== Bifunctional glutamate/proline--tRNA ligase (Eprs1), Mus musculus [Q8CGC7] (entries 1 to 270 of 541) ==

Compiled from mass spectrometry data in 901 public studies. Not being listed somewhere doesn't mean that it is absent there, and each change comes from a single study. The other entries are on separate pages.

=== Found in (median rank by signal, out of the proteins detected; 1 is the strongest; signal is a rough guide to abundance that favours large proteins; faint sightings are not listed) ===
NSC-34 cells; #7 of 6300 (1 study)
N9 microglia; #24 of 6300 (1 study)
LLC cells; #23 of 5500 (1 study)
B16 cells; #25 of 5600 (1 study)
lymph node T cells; #30 of 7000 (1 study)
reticulocytes; #18 of 2000 (1 study)
B16-F10 cells; #35 of 7400 (1 study)
E0771 cells; #36 of 6000 (1 study)
MH22a cells; #44 of 6300 (1 study)
spermatocytes; #51 of 7000 (1 study)
muscle satellite cells; #34 of 2700 (1 study)
KPK cells; #40 of 3700 (1 study)
lung fibroblasts; #58 of 7100 (1 study)
ML-1 cells; #62 of 7000 (1 study)
embryo head; #65 of 7400 (1 study)
Th2 cells; #65 of 7200 (2 studies, 42 to 88)
KP-1 cells; #47 of 3600 (1 study)
spermatogonia; #62 of 5900 (2 studies, 43 to 80)
spinal cord neural stem cells; #61 of 5400 (1 study)
skin fibroblasts; #78 of 5400 (1 study)
LM3 cells; #83 of 5800 (1 study)
TtT/GF cells; #53 of 2000 (1 study)
fibroblasts; #100 of 6400 (2 studies, 66 to 140)
lung tumor; #92 of 5000 (2 studies, 77 to 110)
spinal cord stem cell cultures; #92 of 4900 (1 study)
cancer-associated fibroblasts; #100 of 5500 (1 study)
gastruloids; #100 of 5000 (1 study)
lens fiber cells; #72 of 2300 (1 study)
activated splenocytes; #110 of 5000 (1 study)
submandibular gland; #95 of 3900 (1 study)
pericytes; #110 of 5000 (1 study)
blood progenitor cells; #140 of 8300 (1 study)
induced regulatory T cells; #100 of 3800 (1 study)
somites; #150 of 7500 (1 study)
cortical neurons (Mus musculus with West Nile virus); #120 of 4800 (1 study)
diaphragm; #140 of 6100 (1 study)
Ba/F3 cells; #130 of 4900 (3 studies, 110 to 160)
anterior presomitic mesoderm; #160 of 7500 (1 study)
MPC3 cells; #94 of 2500 (1 study)
posterior presomitic mesoderm; #160 of 7400 (1 study)
neocortex; #140 of 5100 (1 study)
alveolar type 2 cells; #120 of 3700 (1 study)
Hoxb8-FL cells; #100 of 2600 (1 study)
kidney medullary cells; #130 of 4200 (1 study)
retinal progenitor cells; #140 of 4700 (1 study)
MutuDC cells; #170 of 6400 (1 study)
NCU10K cells; #130 of 3600 (1 study)
cardiac endothelial cells; #99 of 2100 (1 study)
mIMCD-3 cells; #150 of 5100 (2 studies, 53 to 250)
activated B cells; #190 of 7800 (2 studies, 150 to 240)
sublingual gland; #140 of 3900 (1 study)
head; #170 of 5800 (1 study)
preCFU-E bone marrow progenitors; #160 of 4400 (1 study)
iKras PDAC cells; #180 of 5100 (1 study)
Th17 cells; #170 of 4600 (2 studies, 130 to 200)
cytotoxic T cells; #210 of 6600 (5 studies, 200 to 260)
CT26 cells; #120 of 2100 (1 study)
preMegE bone marrow progenitors; #170 of 4200 (1 study)
activated CD4+ T cells; #180 of 4600 (2 studies, 160 to 200)
dorsal root ganglion; #240 of 7900 (3 studies, 45 to 320)
thalamus; #260 of 8800 (1 study)
Paneth cells (Mus musculus with Salmonella enterica); #190 of 4600 (1 study)
colon epithelium (Mus musculus with Citrobacter rodentium); #230 of 6300 (1 study)
colon epithelial cells; #200 of 4700 (5 studies, 86 to 620)
hepatocellular carcinoma tumor; #98 of 1100 (1 study)
muscle; #140 of 2200 (2 studies, 100 to 180)
Paneth cells; #200 of 4600 (1 study)
flexor digitorum brevis muscle; #120 of 1700 (1 study)
embryonic stem cells; #220 of 4900 (26 studies, middle half 110 to 500)
T-cell blasts; #200 of 4100 (1 study)
mini-oocytes; #250 of 6000 (1 study)
AML cells; #240 of 5600 (1 study)
lens; #180 of 3100 (2 studies, 120 to 230)
immortalized macrophages; #190 of 3400 (2 studies, 180 to 200)
liver sinusoidal endothelial cells; #260 of 6500 (1 study)
preosteoclasts; #250 of 5600 (1 study)
lung tumor-derived cells; #150 of 1800 (1 study)
osteoclasts; #200 of 3400 (1 study)
cortical astrocytes; #220 of 3900 (2 studies, 74 to 360)
NIH-3T3 cells; #230 of 4300 (9 studies, middle half 200 to 290)
B cells; #290 of 6000 (3 studies, 120 to 470)
podocytes; #270 of 5500 (2 studies, 190 to 360)
cortical thymic epithelial cells; #200 of 2900 (1 study)
fetal liver HSPCs; #230 of 3800 (1 study)
lacrimal gland; #140 of 1500 (1 study)
reprogrammed hepatocytes; #240 of 3800 (1 study)
RAW264.7 cells (Mus musculus with Streptococcus suis); #210 of 2800 (1 study)
BV-2 cells; #300 of 6000 (5 studies, 110 to 570)
intestinal organoids; #260 of 4600 (3 studies, 210 to 650)
proximal colon; #300 of 5900 (1 study)
MEF cells; #280 of 5100 (1 study)
lymph node fibroblastic reticular cells; #210 of 2800 (1 study)
distal colon; #310 of 6000 (1 study)
lineage-negative bone marrow cells; #260 of 4000 (1 study)
naive CD4+ T cells; #240 of 3500 (4 studies, 130 to 410)
bone marrow pro/pre-B cells; #270 of 4200 (1 study)
CLU177 cells; #270 of 4100 (1 study)
testis; #320 of 5900 (7 studies, 80 to 1500)
lung adenocarcinoma cells; #320 of 5500 (1 study)
embryo; #310 of 5400 (2 studies, 140 to 490)
pulmonary artery smooth muscle cells; #200 of 2200 (1 study)
spleen; #350 of 6600 (11 studies, middle half 250 to 990)
IMG microglial cells; #380 of 7700 (2 studies, 300 to 460)
late 2-cell embryo; #320 of 5200 (2 studies, 300 to 330)
MII oocytes; #320 of 5200 (3 studies, 270 to 460)
rectus femoris muscle; #240 of 2700 (1 study)
spleen B cells; #360 of 5900 (2 studies, 320 to 400)
Pfa1 cells; #300 of 4100 (1 study)
Neuro-2a cells; #340 of 5200 (4 studies, 90 to 490)
pancreas; #400 of 7000 (3 studies, 100 to 440)
bone marrow monocytes; #310 of 4100 (1 study)
dorsal root ganglion macrophages; #210 of 1900 (1 study)
liver endothelial cells; #310 of 4100 (1 study)
late 1-cell embryo; #360 of 5200 (2 studies, 320 to 400)
spleen T cells; #290 of 3300 (1 study)
neural stem cells; #300 of 3600 (4 studies, 100 to 800)
naive CD8+ T cells; #350 of 4700 (2 studies, 320 to 380)
C2C12 cells; #400 of 6100 (2 studies)
blood basophils; #310 of 3700 (1 study)
gastric epithelial cells; #340 of 4400 (1 study)
bone marrow neutrophils; #330 of 4000 (3 studies, 280 to 1200)
T cells; #370 of 5100 (4 studies, 48 to 620)
RIL-175 cells; #230 of 1900 (1 study)
blastocyst; #340 of 4200 (5 studies, 160 to 480)
prefrontal cortex; #400 of 5600 (4 studies, 190 to 560)
forebrain excitatory neurons; #370 of 4700 (1 study)
sperm; #350 of 4200 (3 studies, 220 to 1200)
J774A.1 cells (Mus musculus with Mycobacterium smegmatis); #110 of 430 (1 study)
tail tendon; #260 of 2300 (1 study)
AML12 cells; #410 of 5600 (2 studies, 380 to 440)
cortical cultures (Mus musculus with Human alphaherpesvirus 1); #350 of 4100 (1 study)
glomeruli; #540 of 9700 (1 study)
J774A.1 macrophages; #55 of 98 (1 study)
embryonic fibroblasts; #390 of 4800 (26 studies, middle half 160 to 470)
full-grown oocytes; #320 of 3200 (2 studies, 260 to 370)
bEnd.3 cells; #410 of 5300 (2 studies, 200 to 620)
3T3-L1 adipocytes; #310 of 3000 (1 study)
8-cell embryo; #250 of 1900 (4 studies, 210 to 320)
pluripotent stem cells; #480 of 7000 (1 study)
CD4+ T cells; #450 of 6100 (9 studies, middle half 340 to 620)
bone marrow inflammatory monocytes; #480 of 6700 (1 study)
CD8+ T cells; #470 of 6500 (15 studies, middle half 160 to 540)
extensor digitorum longus muscle; #340 of 3400 (2 studies, 91 to 590)
CGR8 cells; #460 of 6000 (1 study)
tenocytes; #460 of 6200 (1 study)
cortical neurons; #420 of 4900 (9 studies, middle half 180 to 840)
cortico-hippocampal neurons; #370 of 3800 (1 study)
ileum; #380 of 3800 (2 studies, 310 to 440)
cecum; #400 of 4200 (1 study)
germinal vesicle oocytes; #380 of 3800 (2 studies, 320 to 440)
intestinal crypt (Paneth cell-enriched); #200 of 1000 (1 study)
alveolar macrophages; #400 of 4000 (1 study)
back skin; #380 of 3600 (1 study)
pancreatic islets; #480 of 5500 (7 studies, 28 to 800)
leukemia stem cells; #500 of 6100 (2 studies, 420 to 580)
peritoneal exudate cells; #440 of 4700 (1 study)
lung neutrophils; #410 of 4000 (2 studies, 300 to 520)
BMA3.1A7 cells; #490 of 5500 (1 study)
triceps brachii muscle; #300 of 2000 (1 study)
morula; #330 of 2400 (4 studies, 200 to 920)
soleus muscle; #430 of 4200 (7 studies, 170 to 850)
round spermatids; #520 of 6100 (2 studies, 150 to 890)
oocytes; #350 of 2800 (6 studies, 160 to 570)
hippocampal slice culture; #280 of 1800 (1 study)
forebrain; #460 of 4700 (2 studies, 170 to 750)
EpH4 cells; #290 of 1800 (1 study)
colon; #390 of 3300 (12 studies, middle half 360 to 460)
natural killer cells; #460 of 4600 (2 studies, 320 to 590)
small cell lung cancer cells; #520 of 5700 (1 study)
1-cell embryo; #310 of 2000 (2 studies, 260 to 360)
γδT17 cells; #540 of 6100 (1 study)
primary myoblasts; #500 of 5000 (2 studies, 380 to 610)
neuroblastoma tumor; #640 of 8200 (2 studies, 580 to 700)
2-cell embryo; #300 of 1800 (2 studies, 260 to 340)
4-cell embryo; #290 of 1700 (4 studies, 210 to 320)
Y1 cells; #420 of 3400 (1 study)
J774A.1 cells; #410 of 3200 (2 studies, 87 to 730)
type II pneumocytes; #290 of 1600 (1 study)
colon (Mus musculus with Citrobacter rodentium); #500 of 4700 (1 study)
muscle-tendon junction; #430 of 3400 (1 study)
colonic mucus; #290 of 1500 (1 study)
thymus; #660 of 7800 (3 studies, 180 to 990)
immortalized bone marrow-derived macrophages; #490 of 4400 (5 studies, 200 to 520)
neural progenitor cells; #360 of 2400 (3 studies, 190 to 690)
Hepa 1-6 cells; #660 of 7800 (1 study)
LSK hematopoietic stem and progenitor cells; #300 of 1500 (1 study)
large intestine; #650 of 7300 (1 study)
RAW264.7 cells; #490 of 3800 (6 studies, 100 to 690)
cardiac outflow tract; #620 of 6200 (1 study)
metaphase II oocytes; #320 of 1600 (1 study)
spinal cord macrophages; #730 of 8400 (1 study)
peritoneal mast cells; #550 of 4700 (1 study)
glomerular endothelial cells; #520 of 4000 (1 study)
thoracic aorta; #550 of 4400 (2 studies, 260 to 850)
heart left ventricle; #420 of 2500 (8 studies, middle half 310 to 520)
colon crypt stem cells; #340 of 1600 (1 study)
calvarial osteoblasts; #580 of 4800 (1 study)
skeletal muscle; #480 of 3200 (16 studies, middle half 180 to 640)
pancreatic epithelial cells; #620 of 5400 (1 study)
forepaw; #500 of 3500 (1 study)
ventral tegmental area; #490 of 3200 (1 study)
hippocampal neurons; #750 of 7300 (2 studies, 670 to 830)
hematopoietic progenitor cells; #710 of 6600 (1 study)
liver; #600 of 4500 (91 studies, middle half 310 to 800)
embryonic cerebral cortex; #690 of 6200 (2 studies, 650 to 740)
gonadal white adipocytes; #780 of 7600 (1 study)
mesangial cells; #530 of 3500 (1 study)
neural retina; #710 of 6200 (2 studies, 430 to 1000)
heart; #540 of 3500 (34 studies, middle half 360 to 970)
quadriceps muscle; #510 of 3100 (3 studies, 160 to 1000)
Pfa1 embryonic fibroblasts; #400 of 1900 (1 study)
small intestine; #710 of 6000 (2 studies, 690 to 730)
MIN6 cells; #690 of 5600 (2 studies, 200 to 1200)
colon absorptive progenitor cells; #370 of 1600 (1 study)
activated T cells; #440 of 2300 (1 study)
ovary; #780 of 6900 (2 studies, 280 to 1300)
Hoxb8 progenitor cells; #650 of 4800 (1 study)
suprachiasmatic nucleus; #370 of 1500 (1 study)
mixed forebrain culture; #550 of 3300 (1 study)
gastrocnemius muscle; #500 of 2700 (7 studies, 280 to 800)
cortical cultures; #500 of 2700 (2 studies, 380 to 630)
tendon; #530 of 3000 (2 studies, 360 to 710)
C2C12 myoblasts; #410 of 1700 (1 study)
right ventricle; #690 of 4800 (4 studies, 350 to 1300)
paw skin; #840 of 6900 (2 studies)
abscess interface (Mus musculus with Staphylococcus aureus); #470 of 2200 (1 study)
muscle stem cells; #780 of 5900 (2 studies, 490 to 1100)
primary neurons; #730 of 5000 (2 studies, 420 to 1000)
left atrium; #760 of 5300 (2 studies, 340 to 1200)
Hoxb8-derived macrophages; #750 of 5100 (2 studies, 680 to 820)
left ventricle; #720 of 4700 (6 studies, 250 to 1200)
kidney abscess (Mus musculus with Staphylococcus aureus); #480 of 2100 (1 study)
GT1-7 cells; #640 of 3700 (1 study)
jejunum; #710 of 4500 (4 studies, 490 to 830)
cortical projection neurons; #400 of 1400 (1 study)
stomach; #920 of 7700 (3 studies, 670 to 980)
pre-B cells; #580 of 3000 (2 studies, 170 to 990)
pancreatic cancer organoids; #770 of 5100 (1 study)
astrocytes; #890 of 6800 (2 studies, 510 to 1300)
colon enterocytes; #420 of 1500 (1 study)
right atrium; #800 of 5500 (2 studies, 390 to 1200)
striatum; #780 of 5100 (9 studies, middle half 650 to 1000)
epididymal white adipose tissue; #740 of 4600 (4 studies, 140 to 930)
retina; #610 of 3100 (15 studies, middle half 280 to 1000)
intestine; #860 of 6000 (4 studies, 200 to 2100)
PMJ2-R cells; #210 of 370 (1 study)
macrophages; #820 of 5500 (2 studies, 790 to 850)
bone marrow; #750 of 4400 (4 studies, 340 to 1200)
lung; #820 of 5400 (20 studies, middle half 410 to 1100)
kidney; #800 of 5100 (27 studies, middle half 570 to 1300)
splenic CD4+ T cells; #470 of 1700 (1 study)
bone marrow-derived dendritic cells; #620 of 2900 (2 studies, 580 to 650)
brain; #790 of 4700 (44 studies, middle half 380 to 1300)
intestinal crypts; #710 of 3800 (2 studies, 580 to 840)
tibialis anterior muscle; #500 of 1900 (4 studies, 300 to 600)
gonadal adipose tissue; #930 of 6400 (1 study)
colon secretory progenitor cells; #390 of 1100 (1 study)
cultured hippocampal neurons; #780 of 4400 (1 study)
C2C12 myotubes; #720 of 3700 (4 studies, 490 to 990)
bone marrow-derived dendritic cells (Mus musculus with Murine coronavirus); #600 of 2600 (1 study)
mast cells; #960 of 6600 (1 study)
intestinal villus; #380 of 1000 (1 study)
hepatocytes; #760 of 3900 (5 studies, 94 to 1900)
cultured microglia; #1000 of 7000 (1 study)
nucleus pulposus; #790 of 4300 (1 study)
femur; #960 of 6200 (1 study)
forearm bone; #980 of 6400 (1 study)
cerebral cortex; #830 of 4500 (15 studies, middle half 350 to 990)
pancreatic cancer cells; #1000 of 7100 (1 study)
granulosa cells; #700 of 3200 (1 study)